cedA, Cell division activator CedA in Escherichia coli

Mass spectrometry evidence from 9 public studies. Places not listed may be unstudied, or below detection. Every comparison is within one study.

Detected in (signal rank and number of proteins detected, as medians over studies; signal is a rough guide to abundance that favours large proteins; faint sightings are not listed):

- cultured cells | rank 1400 of 2300 (5 studies, 1300 to 1500)
- cultured cells (Escherichia coli with Escherichia phage hildybeyeler) | rank 1500 of 2400 (1 study)

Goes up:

- 90 min outgrowth vs stationary phase (0 min), in Escherichia coli K-12 cells growing in LB: 6.2x (n=2)

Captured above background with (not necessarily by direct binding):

- RpoB-SPA pull-down vs untagged K12 mock pull-down, in anti-FLAG pull-downs from Escherichia coli K12 lysate with TEV elution: quantified only in RpoB bait (n=3, technical repeats)
- CedA-3xFLAG pull-down vs no-FLAG control pull-down, in anti-FLAG pull-downs from formaldehyde-crosslinked Escherichia coli MG1655 cultures: quantified only in CedA bait (n=3)